Title: Arabidopsis thaliana SKIP16 F-box protein SKIP16

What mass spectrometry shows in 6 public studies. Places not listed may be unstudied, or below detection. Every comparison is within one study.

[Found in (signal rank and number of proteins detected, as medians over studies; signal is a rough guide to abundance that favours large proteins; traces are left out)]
- seed  no. 2300 of 7800 (1 study)
- root  no. 3100 of 6600 (3 studies, 2300 to 3800)
- seedling  no. 3900 of 6100 (1 study)

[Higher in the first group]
- seeds of Arabidopsis thaliana accession Cvi-0 vs seeds of Arabidopsis thaliana accession Col-0; Cvi-0 vs Col-0, imbibed seeds, monosomal fraction: 2.4x (n=3)